**RGD1566265 similar to RIKEN cDNA 2610002M06, Rattus norvegicus**

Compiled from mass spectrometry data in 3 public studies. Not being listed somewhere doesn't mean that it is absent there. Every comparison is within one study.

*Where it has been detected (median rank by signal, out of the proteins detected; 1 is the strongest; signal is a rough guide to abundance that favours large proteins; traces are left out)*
cardiomyocytes [rank 2400 of 5500 (1 study)]
neurointermediate lobe of pituitary [rank 3600 of 7000 (1 study)]
right atrium [rank 3500 of 5700 (1 study)]
right ventricle [rank 3500 of 5300 (1 study)]
left atrium [rank 3600 of 5600 (1 study)]
left ventricle [rank 3700 of 5400 (1 study)]